Oryza sativa CPK28 Calcium-dependent protein kinase 28

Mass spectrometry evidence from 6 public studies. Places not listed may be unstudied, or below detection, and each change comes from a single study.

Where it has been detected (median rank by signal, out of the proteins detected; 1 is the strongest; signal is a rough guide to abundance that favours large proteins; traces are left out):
- leaf (Oryza sativa with Magnaporthe oryzae); no. 820 of 2300 (1 study)
- leaf; no. 1500 of 6800 (4 studies, 1100 to 4700)
- seed; no. 2500 of 6000 (1 study)
- seedling; no. 2300 of 4200 (1 study)
- shoot; no. 2400 of 4300 (1 study)
- shoot (Oryza sativa with Rhizoctonia solani); no. 2400 of 4300 (1 study)

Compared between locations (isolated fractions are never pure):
- Oryza sativa; seed vs leaf: 1.8x lower (n=3)